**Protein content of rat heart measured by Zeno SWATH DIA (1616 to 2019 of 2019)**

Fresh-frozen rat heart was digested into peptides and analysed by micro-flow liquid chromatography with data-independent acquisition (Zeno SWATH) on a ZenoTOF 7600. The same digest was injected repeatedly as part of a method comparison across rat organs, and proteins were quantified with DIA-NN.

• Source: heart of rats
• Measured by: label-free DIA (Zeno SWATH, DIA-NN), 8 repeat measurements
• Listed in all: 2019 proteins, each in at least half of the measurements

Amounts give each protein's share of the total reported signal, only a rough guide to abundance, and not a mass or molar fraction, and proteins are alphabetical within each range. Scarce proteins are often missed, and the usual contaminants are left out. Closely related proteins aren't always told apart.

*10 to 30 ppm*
Gene	Accession	Name
Abcd3	P16970	ATP-binding cassette sub-family D member 3
Abcf3	Q66H39	ATP-binding cassette sub-family F member 3
Abi1	Q9QZM5	Abl interactor 1
Ablim2	Q6KC51	Actin-binding LIM protein 2
Acbd6	Q5RJK8	Acyl-CoA-binding domain-containing protein 6
Add2	Q05764	Beta-adducin
Adprh	Q02589	ADP-ribosylhydrolase ARH1
Aga	P30919	N(4)-(Beta-N-acetylglucosaminyl)-L-asparaginase
Ago2	Q9QZ81	Protein argonaute-2
Akr1e2	Q5U1Y4	1,5-anhydro-D-fructose reductase
Aldh16a1	Q3T1L0	Aldehyde dehydrogenase family 16 member A1
Aldh1a3	Q8K4D8	Retinaldehyde dehydrogenase 3
Aldoc	P09117	Fructose-bisphosphate aldolase C
Alpl	P08289	Alkaline phosphatase, tissue-nonspecific isozyme
Ampd2	Q02356	AMP deaminase 2
Apcs	P23680	Serum amyloid P-component
Apex1	P43138	DNA repair nuclease/redox regulator APEX1
Apmap	Q7TP48	Adipocyte plasma membrane-associated protein
Araf	P14056	Serine/threonine-protein kinase A-Raf
Arf6	P62332	ADP-ribosylation factor 6
Arfip1	Q9JHU5	Arfaptin-1
Arhgef2	Q5FVC2	Rho guanine nucleotide exchange factor 2
Arhgef6	Q5XXR3	Rho guanine nucleotide exchange factor 6
Arl1	P61212	ADP-ribosylation factor-like protein 1
Arrb1	P29066	Beta-arrestin-1
Arsb	P50430	Arylsulfatase B
As3mt	Q8VHT6	Arsenite methyltransferase
Ass1	P09034	Argininosuccinate synthase
Atp1b3	Q63377	Sodium/potassium-transporting ATPase subunit beta-3
Atp6v1c1	Q5FVI6	V-type proton ATPase subunit C 1
Bag1	B0K019	BAG family molecular chaperone regulator 1
Bcl2l1	P53563	Bcl-2-like protein 1
Casp8	Q9JHX4	Caspase-8
Ccdc22	P86182	Coiled-coil domain-containing protein 22
Ccdc93	Q5BJT7	Coiled-coil domain-containing protein 93
Cd44	P26051	CD44 antigen
Cd93	Q9ET61	Complement component C1q receptor
Cdc42ep1	A1A5P0	Cdc42 effector protein 1
Cdc5l	O08837	Cell division cycle 5-like protein
Cdipt	P70500	CDP-diacylglycerol--inositol 3-phosphatidyltransferase
Cdk5	Q03114	Cyclin-dependent kinase 5
Cds2	Q91XU8	Phosphatidate cytidylyltransferase 2
Chp1	P61023	Calcineurin B homologous protein 1
Chtop	Q498T2	Chromatin target of PRMT1 protein
Ciao3	Q5BK18	Cytosolic iron-sulfur assembly component 3
Cirbp	P60825	Cold-inducible RNA-binding protein
Clns1a	Q04753	Methylosome subunit pICln
Cmas	P69060	N-acylneuraminate cytidylyltransferase
Cnn1	Q08290	Calponin-1
Cog7	Q3T1G7	Conserved oligomeric Golgi complex subunit 7
Coro7	O35828	Coronin-7
Cpb2	Q9EQV9	Carboxypeptidase B2
Csad	Q64611	Cysteine sulfinic acid decarboxylase
Csk	P32577	Tyrosine-protein kinase CSK
Csnk1a1	P97633	Casein kinase I isoform alpha
Csrp2	Q62908	Cysteine and glycine-rich protein 2
Cyth2	P63035	Cytohesin-2
Dbn1	Q07266	Drebrin
Dcps	Q8K4F7	m7GpppX diphosphatase
Dhodh	Q63707	Dihydroorotate dehydrogenase (quinone), mitochondrial
Dkc1	P40615	H/ACA ribonucleoprotein complex subunit DKC1
Dnajc5	P60905	DnaJ homolog subfamily C member 5
Dnm3	Q08877	Dynamin-3
Dpy30	Q8K3E7	Protein dpy-30 homolog
Dynll2	Q78P75	Dynein light chain 2, cytoplasmic
Edc4	Q3ZAV8	Enhancer of mRNA-decapping protein 4
Ehhadh	P07896	Peroxisomal bifunctional enzyme
Eif2ak2	Q63184	Interferon-induced, double-stranded RNA-activated protein kinase
Eif2b3	P70541	Translation initiation factor eIF2B subunit gamma
Eif5b	B2GUV7	Eukaryotic translation initiation factor 5B
Elp1	Q8VHU4	Elongator complex protein 1
Emb	O88775	Embigin
Enpp3	P97675	Ectonucleotide pyrophosphatase/phosphodiesterase family member 3
Epm2a	Q91XQ2	Laforin
Erc1	Q811U3	ELKS/Rab6-interacting/CAST family member 1
Erc2	Q8K3M6	ERC protein 2
Ero1a	Q8R4A1	ERO1-like protein alpha
F10	Q63207	Coagulation factor X
F11r	Q9JHY1	Junctional adhesion molecule A
Fam234a	Q5M7W6	Protein FAM234A
Fam98a	Q5FWT1	Protein FAM98A
Fbxo7	Q68FS3	F-box only protein 7
Fkbp8	Q3B7U9	Peptidyl-prolyl cis-trans isomerase FKBP8
Fmo3	Q9EQ76	Flavin-containing monooxygenase 3
Gatc	D3ZY68	Glutamyl-tRNA(Gln) amidotransferase subunit C, mitochondrial
Gga3	A0A0G2JV04	ADP-ribosylation factor-binding protein GGA3
Glyr1	Q5RKH0	Cytokine-like nuclear factor N-PAC
Gna13	Q6Q7Y5	Guanine nucleotide-binding protein subunit alpha-13
Gnb5	P62882	Guanine nucleotide-binding protein subunit beta-5
Gpld1	Q8R2H5	Phosphatidylinositol-glycan-specific phospholipase D
Gucy1b1	P20595	Guanylate cyclase soluble subunit beta-1
Habp4	A1L1K8	Intracellular hyaluronan-binding protein 4
Hexa	Q641X3	Beta-hexosaminidase subunit alpha
Hgs	Q9JJ50	Hepatocyte growth factor-regulated tyrosine kinase substrate
Hint3	Q8K3P7	Adenosine 5'-monophosphoramidase HINT3
Homer3	Q9Z2X5	Homer protein homolog 3
Igbp1	O08836	Immunoglobulin-binding protein 1
Igfals	P35859	Insulin-like growth factor-binding protein complex acid labile subunit
Inpp5d	P97573	Phosphatidylinositol 3,4,5-trisphosphate 5-phosphatase 1
Isca1	Q80W96	Iron-sulfur cluster assembly 1 homolog, mitochondrial
Itsn1	Q9WVE9	Intersectin-1
Jpt1	Q6AXU6	Jupiter microtubule associated homolog 1
Kcna2	P63142	Potassium voltage-gated channel subfamily A member 2
Kif2a	Q9WV63	Kinesin-like protein KIF2A
Klc4	Q5PQM2	Kinesin light chain 4
Lias	Q5XIH4	Lipoyl synthase, mitochondrial
Lrrc57	Q5FVI3	Leucine-rich repeat-containing protein 57
Lrrfip1	Q66HF9	Leucine-rich repeat flightless-interacting protein 1
Lss	P48450	Lanosterol synthase
Lyrm9	B2RZD7	LYR motif-containing protein 9
Magoh	Q27W02	Protein mago nashi homolog
Man2c1	P21139	Alpha-mannosidase 2C1
Mapk8ip3	E9PSK7	C-Jun-amino-terminal kinase-interacting protein 3
Marcks	P30009	Myristoylated alanine-rich C-kinase substrate
Mbl2	P08661	Mannose-binding protein C
Mgp	P08494	Matrix Gla protein
Mob1a	Q3T1J9	MOB kinase activator 1A
Mrpl9	Q641X9	Large ribosomal subunit protein bL9m
Mrps7	Q5I0K8	Small ribosomal subunit protein uS7m
Mtmr12	Q5FVM6	Myotubularin-related protein 12
Mtrf1l	Q4V7E5	Peptide chain release factor 1-like, mitochondrial
Myg1	Q641W2	MYG1 exonuclease
Myo5b	P70569	Unconventional myosin-Vb
Naa11	Q4V8K3	N-alpha-acetyltransferase 11
Nae1	Q9Z1A5	NEDD8-activating enzyme E1 regulatory subunit
Naga	Q66H12	Alpha-N-acetylgalactosaminidase
Naprt	Q6XQN1	Nicotinate phosphoribosyltransferase
Ncln	Q5XIA1	BOS complex subunit NCLN
Ndrg1	Q6JE36	Protein NDRG1
Ndufaf7	Q5XI79	Protein arginine methyltransferase NDUFAF7, mitochondrial
Necap1	P69682	Adaptin ear-binding coat-associated protein 1
Nek7	D3ZBE5	Serine/threonine-protein kinase Nek7
Nes	P21263	Nestin
Neu1	Q99PW3	Sialidase-1
Ngly1	Q5XI55	Peptide-N(4)-(N-acetyl-beta-glucosaminyl)asparagine amidase
Niban2	B4F7E8	Protein Niban 2
Nop58	Q9QZ86	Nucleolar protein 58
Nrp1	Q9QWJ9	Neuropilin-1
Nrxn3	Q07310	Neurexin-3
Nubp2	Q68FS1	Cytosolic Fe-S cluster assembly factor NUBP2
Nudt19	Q6AYD9	Acyl-coenzyme A diphosphatase NUDT19
Nudt21	Q4KM65	Cleavage and polyadenylation specificity factor subunit 5
Nudt4	Q99MY2	Diphosphoinositol polyphosphate phosphohydrolase 2
Nxf1	O88984	Nuclear RNA export factor 1
Osbpl1a	Q8K4M9	Oxysterol-binding protein-related protein 1
Osgepl1	Q4V7F3	tRNA N6-adenosine threonylcarbamoyltransferase, mitochondrial
Oxr1	Q4V8B0	Oxidation resistance protein 1
P16391	P16391	RT1 class I histocompatibility antigen, AA alpha chain
Pdcd10	Q6NX65	Programmed cell death protein 10
Pdcd4	Q9JID1	Programmed cell death protein 4
Pdp2	O88484	[Pyruvate dehydrogenase [acetyl-transferring]]-phosphatase 2, mitochondrial
Pds5b	Q6TRW4	Sister chromatid cohesion protein PDS5 homolog B
Pfkfb2	Q9JJH5	6-phosphofructo-2-kinase/fructose-2,6-bisphosphatase 2
Pi4k2a	Q99M64	Phosphatidylinositol 4-kinase type 2-alpha
Pip4k2a	Q9R0I8	Phosphatidylinositol 5-phosphate 4-kinase type-2 alpha
Poglut3	Q566E5	Protein O-glucosyltransferase 3
Ppme1	Q4FZT2	Protein phosphatase methylesterase 1
Ppp2r5b	Q80W83	Serine/threonine-protein phosphatase 2A 56 kDa regulatory subunit beta isoform
Ppp6c	Q64620	Serine/threonine-protein phosphatase 6 catalytic subunit
Pqbp1	Q6PCT5	Polyglutamine-binding protein 1
Prkaa1	P54645	5'-AMP-activated protein kinase catalytic subunit alpha-1
Prkce	P09216	Protein kinase C epsilon type
Prpsap1	Q63468	Phosphoribosyl pyrophosphate synthase-associated protein 1
Prrc2a	Q6MG48	Protein PRRC2A
Psmb10	Q4KM35	Proteasome subunit beta type-10
Ptk2b	P70600	Protein-tyrosine kinase 2-beta
Qrsl1	Q5FWT5	Glutamyl-tRNA(Gln) amidotransferase subunit A, mitochondrial
Rab31	Q6GQP4	Ras-related protein Rab-31
Rab4a	P05714	Ras-related protein Rab-4A
Rab4b	P51146	Ras-related protein Rab-4B
Rab9a	Q99P75	Ras-related protein Rab-9A
Ralb	P36860	Ras-related protein Ral-B
Rbbp9	O88350	Serine hydrolase RBBP9
Rcn2	Q62703	Reticulocalbin-2
Rhob	P62747	Rho-related GTP-binding protein RhoB
Rnf114	Q6J2U6	E3 ubiquitin-protein ligase RNF114
Rnf123	D3ZXK7	E3 ubiquitin-protein ligase RNF123
Rps6ka1	Q63531	Ribosomal protein S6 kinase alpha-1
Rraga	Q63486	Ras-related GTP-binding protein A
Rwdd1	Q99ND9	RWD domain-containing protein 1
S100a1	P35467	Protein S100-A1
Sacm1l	Q9ES21	Phosphatidylinositol-3-phosphatase SAC1
Sae1	Q6AXQ0	SUMO-activating enzyme subunit 1
Scamp1	P56603	Secretory carrier-associated membrane protein 1
Scfd1	Q62991	Sec1 family domain-containing protein 1
Scoc	Q5RJZ6	Short coiled-coil protein
Scpep1	Q920A6	Retinoid-inducible serine carboxypeptidase
Septin12	Q4V8G5	Septin-12
Septin5	Q9JJM9	Septin-5
Setd3	G3V6U9	Actin-histidine N-methyltransferase
Sfxn3	Q9JHY2	Sideroflexin-3
Shank3	Q9JLU4	SH3 and multiple ankyrin repeat domains protein 3
Sirpa	P97710	Tyrosine-protein phosphatase non-receptor type substrate 1
Skic8	Q4V7A0	Superkiller complex protein 8
Smc3	P97690	Structural maintenance of chromosomes protein 3
Sparcl1	P24054	SPARC-like protein 1
Srgap2	D4A208	SLIT-ROBO Rho GTPase-activating protein 2
Srp54	Q6AYB5	Signal recognition particle subunit SRP54
Ssr4	Q07984	Translocon-associated protein subunit delta
Stambp	Q8R424	STAM-binding protein
Strn	P70483	Striatin
Stx4	Q08850	Syntaxin-4
Stx7	O70257	Syntaxin-7
Synj1	Q62910	Synaptojanin-1
Tcea1	Q4KLL0	Transcription elongation factor A protein 1
Timm10b	Q9R1B1	Mitochondrial import inner membrane translocase subunit Tim10 B
Tkfc	Q4KLZ6	Triokinase/FMN cyclase
Tmed7	D3ZTX0	Transmembrane emp24 domain-containing protein 7
Tmem30a	Q6AY41	Cell cycle control protein 50A
Tmem43	Q5XIP9	Transmembrane protein 43
Tnni3k	Q7TQP6	Serine/threonine-protein kinase TNNI3K
Trappc1	Q2KMM2	Trafficking protein particle complex subunit 1
Trip10	P97531	Cdc42-interacting protein 4
Trip12	F1LP64	E3 ubiquitin-protein ligase TRIP12
Tsc22d4	Q3B8N7	TSC22 domain family protein 4
Twf1	Q5RJR2	Twinfilin-1
Uba5	Q5M7A4	Ubiquitin-like modifier-activating enzyme 5
Ubac1	Q5XIR9	Ubiquitin-associated domain-containing protein 1
Ube2d1	D3ZDK2	Ubiquitin-conjugating enzyme E2 D1
Ube4a	Q6P7A2	Ubiquitin conjugation factor E4 A
Ubr4	Q2TL32	E3 ubiquitin-protein ligase UBR4
Ubtf	P25977	Nucleolar transcription factor 1
Ufl1	B2GV24	E3 UFM1-protein ligase 1
Ufm1	Q5BJP3	Ubiquitin-fold modifier 1
Vamp8	Q9WUF4	Vesicle-associated membrane protein 8
Vwf	Q62935	von Willebrand factor
Wbp11	Q5PQQ2	WW domain-binding protein 11
Wbp2	Q8R478	WW domain-binding protein 2
Wipf3	Q9Z0G8	WAS/WASL-interacting protein family member 3
Yes1	F1LM93	Tyrosine-protein kinase Yes
Ykt6	Q5EGY4	Synaptobrevin homolog YKT6

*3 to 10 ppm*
Gene	Accession	Protein
Agps	Q9EQR2	Alkyldihydroxyacetonephosphate synthase, peroxisomal
Akap8	Q63014	A-kinase anchor protein 8
Alas1	P13195	5-aminolevulinate synthase, non-specific, mitochondrial
Alcam	O35112	CD166 antigen
Ap3m1	P53676	AP-3 complex subunit mu-1
Arfgap1	Q62848	ADP-ribosylation factor GTPase-activating protein 1
Arfgef2	Q7TSU1	Brefeldin A-inhibited guanine nucleotide-exchange protein 2
Arhgap17	Q99N37	Rho GTPase-activating protein 17
Asl	P20673	Argininosuccinate lyase
Atg3	Q6AZ50	Ubiquitin-like-conjugating enzyme ATG3
Atl1	Q6PST4	Atlastin-1
Babam1	Q5XIJ6	BRISC and BRCA1-A complex member 1
Bag5	Q5QJC9	BAG family molecular chaperone regulator 5
Bax	Q63690	Apoptosis regulator BAX
Bles03	Q566Q8	UPF0696 protein C11orf68 homolog
Bod1	Q6AYJ2	Biorientation of chromosomes in cell division protein 1
Brcc3	B2RYM5	Lys-63-specific deubiquitinase BRCC36
Btd	Q5FVF9	Biotinidase
Carnmt1	Q5BJZ6	Carnosine N-methyltransferase
Cc2d1b	Q5FVK6	Coiled-coil and C2 domain-containing protein 1B
Ccdc91	Q6AY97	Coiled-coil domain-containing protein 91
Cd1d	Q63493	Antigen-presenting glycoprotein CD1d
Chid1	A0JPQ9	Chitinase domain-containing protein 1
Commd3	Q6P9U3	COMM domain-containing protein 3
Coq4	Q4FZU1	Ubiquinone biosynthesis protein COQ4 homolog, mitochondrial
Cpd	Q9JHW1	Carboxypeptidase D
Csnk1d	Q06486	Casein kinase I isoform delta
Ctsh	P00786	Pro-cathepsin H
Dars2	Q3KRD0	Aspartate--tRNA ligase, mitochondrial
Dcaf11	Q5M9G8	DDB1- and CUL4-associated factor 11
Ddc	P14173	Aromatic-L-amino-acid decarboxylase
Ddx21	Q3B8Q1	Nucleolar RNA helicase 2
Ddx39a	Q5U216	ATP-dependent RNA helicase DDX39A
Dnajc2	Q7TQ20	DnaJ homolog subfamily C member 2
Dohh	Q5PPJ4	Deoxyhypusine hydroxylase
Drap1	A0JPP1	Dr1-associated corepressor
Dtnbp1	Q5M834	Dysbindin
Dynlt1	Q9Z336	Dynein light chain Tctex-type 1
Efnb1	P52796	Ephrin-B1
Eif2b2	Q62818	Translation initiation factor eIF2B subunit beta
Enpp1	Q924C3	Ectonucleotide pyrophosphatase/phosphodiesterase family member 1
Epn2	Q9Z1Z3	Epsin-2
Esam	Q6AYD4	Endothelial cell-selective adhesion molecule
Exoc7	O54922	Exocyst complex component 7
Fbxo3	D4ABP9	F-box only protein 3
Fbxo30	Q5XI67	F-box only protein 30
Fcgrt	P13599	IgG receptor FcRn large subunit p51
Fcho2	D3ZYR1	F-BAR domain only protein 2
Fcn1	Q9WTS8	Ficolin-1
Fhit	Q9JIX3	Bis(5'-adenosyl)-triphosphatase
Gaa	Q6P7A9	Lysosomal alpha-glucosidase
Galm	Q66HG4	Galactose mutarotase
Gar1	Q6AYA1	H/ACA ribonucleoprotein complex subunit 1
Gde1	Q9JL55	Glycerophosphodiester phosphodiesterase 1
Gdpd1	Q0VGK4	Lysophospholipase D GDPD1
Ggact	Q4KM86	Gamma-glutamylaminecyclotransferase
Gmppa	Q5XIC1	Mannose-1-phosphate guanylyltransferase regulatory subunit alpha
Gnl1	Q6MG06	Guanine nucleotide-binding protein-like 1
Golga2	Q62839	Golgin subfamily A member 2
Golga5	Q3ZU82	Golgin subfamily A member 5
Golim4	Q5BJK8	Golgi integral membrane protein 4
Gtpbp1	D2XV59	GTP-binding protein 1
Gucy1a1	P19686	Guanylate cyclase soluble subunit alpha-1
Hacl1	Q8CHM7	2-hydroxyacyl-CoA lyase 1
Hck	P50545	Tyrosine-protein kinase HCK
Hdac1	Q4QQW4	Histone deacetylase 1
Hopx	Q78ZR5	Homeodomain-only protein
Ier3ip1	P85007	Immediate early response 3-interacting protein 1
Ik	Q66HG8	Protein Red
Il1rap	Q63621	Interleukin-1 receptor accessory protein
Ilkap	Q9Z1Z6	Integrin-linked kinase-associated serine/threonine phosphatase 2C
Irgm	Q6AYC2	Immunity-related GTPase family M protein
Isoc2	Q5U3Z3	Isochorismatase domain-containing protein 2
Itgb3	Q8R2H2	Integrin beta-3
Jam3	Q68FQ2	Junctional adhesion molecule C
Jpt2	Q5BK20	Jupiter microtubule associated homolog 2
Kras	P08644	GTPase KRas
Lgmn	Q9R0J8	Legumain
Lipe	P15304	Hormone-sensitive lipase
Lxn	Q64361	Latexin
Magi3	Q9JK71	Membrane-associated guanylate kinase, WW and PDZ domain-containing protein 3
Map1s	P0C5W1	Microtubule-associated protein 1S
Mbl1	P19999	Mannose-binding protein A
Mff	Q4KM98	Mitochondrial fission factor
Mical1	D3ZBP4	[F-actin]-monooxygenase MICAL1
Minpp1	O35217	Multiple inositol polyphosphate phosphatase 1
Mprip	Q9ERE6	Myosin phosphatase Rho-interacting protein
Msi1	Q8K3P4	RNA-binding protein Musashi homolog 1
Mtor	P42346	Serine/threonine-protein kinase mTOR
Myadm	Q6VBQ5	Myeloid-associated differentiation marker
Mybbp1a	O35821	Myb-binding protein 1A
Naa25	Q6QI44	N-alpha-acetyltransferase 25, NatB auxiliary subunit
Nagk	P81799	N-acetyl-D-glucosamine kinase
Ncstn	Q8CGU6	Nicastrin
Nt5c3b	Q6AYP7	7-methylguanosine phosphate-specific 5'-nucleotidase
Nup153	P49791	Nuclear pore complex protein Nup153
Nup62	P17955	Nuclear pore glycoprotein p62
Olfml1	Q66H86	Olfactomedin-like protein 1
P33monox	Q5U2R6	Putative monooxygenase p33MONOX
Pars2	Q5M7W7	Probable proline--tRNA ligase, mitochondrial
Pcyox1	Q99ML5	Prenylcysteine oxidase 1
Pde12	Q6AXQ5	2',5'-phosphodiesterase 12
Pisd	D3ZAW2	Phosphatidylserine decarboxylase proenzyme, mitochondrial
Pkn1	Q63433	Serine/threonine-protein kinase N1
Ppp1r11	Q6MFY6	E3 ubiquitin-protein ligase PPP1R11
Ppp1r1a	P19103	Protein phosphatase 1 regulatory subunit 1A
Prnp	P13852	Major prion protein
Prrc1	Q3T1I4	Protein PRRC1
Ptbp3	Q9Z118	Polypyrimidine tract-binding protein 3
Ptma	P06302	Prothymosin alpha
Ptp4a2	Q6P9X4	Protein tyrosine phosphatase type IVA 2
Q6MG12	Q6MG12	Uncharacterized protein C6orf136 homolog
Rab3gap1	P69735	Rab3 GTPase-activating protein catalytic subunit
Rabep2	Q62835	Rab GTPase-binding effector protein 2
Rai14	Q5U312	Ankycorbin
Rasa1	P50904	Ras GTPase-activating protein 1
Raver1	Q5XI28	Ribonucleoprotein PTB-binding 1
Rbm22	Q4V7D7	Pre-mRNA-splicing factor RBM22
Rbm3	Q925G0	RNA-binding protein 3
Rgcc	Q9Z2P4	Regulator of cell cycle RGCC
Rheb	Q62639	GTP-binding protein Rheb
Ripor1	Q4FZU8	Rho family-interacting cell polarization regulator 1
Rmdn3	Q66H15	Regulator of microtubule dynamics protein 3
Rnf181	Q6AXU4	E3 ubiquitin-protein ligase RNF181
Rnf2	Q4KLY4	E3 ubiquitin-protein ligase RING2
Rpa2	Q63528	Replication protein A 32 kDa subunit
Rps27l	P24051	Small ribosomal subunit protein eS27-like
RT1-Bb	P29826	Rano class II histocompatibility antigen, B-1 beta chain
Rufy3	Q5FVJ0	Protein RUFY3
Rwdd4	Q569B7	RWD domain-containing protein 4
Scrn2	Q6AYR8	Secernin-2
Sdf4	Q91ZS3	45 kDa calcium-binding protein
Sfr1	Q6TXG9	Swi5-dependent recombination DNA repair protein 1 homolog
Slc3a2	Q794F9	Amino acid transporter heavy chain SLC3A2
Smarca4	Q8K1P7	SWI/SNF-related matrix-associated actin-dependent regulator of chromatin subfamily A member 4
Smarce1	Q56A18	SWI/SNF-related matrix-associated actin-dependent regulator of chromatin subfamily E member 1
Smu1	Q99M63	WD40 repeat-containing protein SMU1
Snap29	Q9Z2P6	Synaptosomal-associated protein 29
Src	Q9WUD9	Proto-oncogene tyrosine-protein kinase Src
Stat5b	P52632	Signal transducer and activator of transcription 5B
Stbd1	Q5FVN1	Starch-binding domain-containing protein 1
Stim1	P84903	Stromal interaction molecule 1
Svip	P0C0A9	Small VCP/p97-interacting protein
Sycp1	Q03410	Synaptonemal complex protein 1
Tbce	Q5FVQ9	Tubulin-specific chaperone E
Tbrg4	Q5M9G9	FAST kinase domain-containing protein 4
Tes	Q2LAP6	Testin
Thnsl2	Q5M7T9	Threonine synthase-like 2
Thtpa	Q8CGV7	Thiamine-triphosphatase
Tm9sf2	Q66HG5	Transmembrane 9 superfamily member 2
Tm9sf4	Q4KLL4	Transmembrane 9 superfamily member 4
Tmsb10	P63312	Thymosin beta-10
Trafd1	Q99MM4	TRAF-type zinc finger domain-containing protein 1
Tsc22d1	P62501	TSC22 domain family protein 1
Tubg1	P83888	Tubulin gamma-1 chain
Usp10	Q3KR59	Ubiquitin carboxyl-terminal hydrolase 10
Vamp5	Q9Z2J5	Vesicle-associated membrane protein 5
Vipas39	Q5PQN6	Spermatogenesis-defective protein 39 homolog
Vps35l	Q5XI83	VPS35 endosomal protein-sorting factor-like
Wipf1	Q6IN36	WAS/WASL-interacting protein family member 1
Yars2	Q5I0L3	Tyrosine--tRNA ligase, mitochondrial
Zfr	Q562A2	Zinc finger RNA-binding protein

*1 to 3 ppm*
Gene	Protein id	Description
Ctbp2	Q9EQH5	C-terminal-binding protein 2
Gimap8	Q4KLG2	GTPase IMAP family member 8
Mef2d	O89038	Myocyte-specific enhancer factor 2D
Mvk	P17256	Mevalonate kinase
Nup35	Q68FY1	Nucleoporin NUP35
Pafah1b3	O35263	Platelet-activating factor acetylhydrolase IB subunit alpha1
Ppm1h	Q5M821	Protein phosphatase 1H
Sgpl1	Q8CHN6	Sphingosine-1-phosphate lyase 1
Stx8	Q9Z2Q7	Syntaxin-8
Tmed1	Q5BK85	Transmembrane emp24 domain-containing protein 1
Zfand6	Q6DGF4	AN1-type zinc finger protein 6